# PC 18:1_14:0

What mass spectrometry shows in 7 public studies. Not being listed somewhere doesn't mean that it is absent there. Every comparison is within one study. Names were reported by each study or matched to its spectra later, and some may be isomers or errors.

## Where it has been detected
- blood plasma (Homo sapiens)  2 studies
- MIA PaCa-2 cells (Homo sapiens)  1 study
- RCC4 cells (Homo sapiens)  1 study
- liver (Mus musculus)  1 study
- lung airways (Mus musculus)  1 study
- cecal contents (Mus musculus)  1 study
- large intestine contents (Mus musculus)  1 study
- large intestine contents (Mus musculus with Eggerthella lenta)  1 study
- small intestine contents (Mus musculus)  1 study
- small intestine contents (Mus musculus with Eggerthella lenta)  1 study
- blood serum (Mus musculus)  1 study

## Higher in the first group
- Wilson disease vs healthy, in blood plasma from people: 1.7-fold (n=15)
- intermittent fasting vs ad libitum feeding, in wild-type mice, in liver of adult mice: 2.9-fold (n=4)